Title: Vitis vinifera VIT_00s0260g00060 Peptidylprolyl isomerase

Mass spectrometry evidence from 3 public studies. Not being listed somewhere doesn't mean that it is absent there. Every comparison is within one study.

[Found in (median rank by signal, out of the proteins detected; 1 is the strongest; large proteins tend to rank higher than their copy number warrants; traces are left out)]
- leaf petiole (Vitis vinifera with Grapevine red blotch virus)	no. 150 of 4000 (1 study)
- leaf petiole	no. 150 of 3900 (1 study)
- berry skin	no. 430 of 1000 (1 study)
- berry skin (Vitis vinifera with Vitis berlandieri with Vitis riparia)	no. 440 of 1000 (1 study)
- young leaf (Vitis vinifera with Grapevine red blotch virus)	no. 740 of 2400 (1 study)
- young leaf	no. 810 of 2400 (1 study)
- berry mesocarp	no. 660 of 1400 (1 study)
- leaf (Vitis vinifera with Grapevine red blotch virus)	no. 1200 of 3000 (1 study)
- leaf	no. 1200 of 2900 (1 study)

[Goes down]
- berry mesocarp of Niagara Rosada grapevine; veraison vs pre-veraison: 1.8× (n=3)
- berry mesocarp of Niagara Rosada grapevine; post-veraison vs pre-veraison: 1.9× (n=3)